PA4319, Stage II sporulation protein M in Pseudomonas aeruginosa

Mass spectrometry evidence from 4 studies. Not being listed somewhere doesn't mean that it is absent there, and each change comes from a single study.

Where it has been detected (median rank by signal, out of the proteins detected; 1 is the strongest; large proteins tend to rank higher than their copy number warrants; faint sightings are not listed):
- cultured cells (Pseudomonas aeruginosa with Pseudomonas phage WCHPA-P1) — #1900 of 3400 (1 study)
- cultured cells — #2800 of 4100 (1 study)

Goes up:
- Pseudomonas aeruginosa clinical isolate LESB58 grown in cation-adjusted Mueller-Hinton broth; carbenicillin (4 h) vs untreated 4 h control: 10x (n=4)
- Pseudomonas aeruginosa cultured in LB medium to early stationary phase; oxaborole-resistant mutant 5 vs wild type: 3.9x (n=4)
- Pseudomonas aeruginosa cultured in LB medium to early stationary phase; oxaborole-resistant mutant 7 vs wild type: 3.3x (n=4)
- Pseudomonas aeruginosa cultured in LB medium to early stationary phase; oxaborole-resistant mutant 10 vs wild type: 4.3x (n=4)
- Pseudomonas aeruginosa cultured in LB medium to early stationary phase; oxaborole-resistant mutant 11 vs wild type: 4.4x (n=4)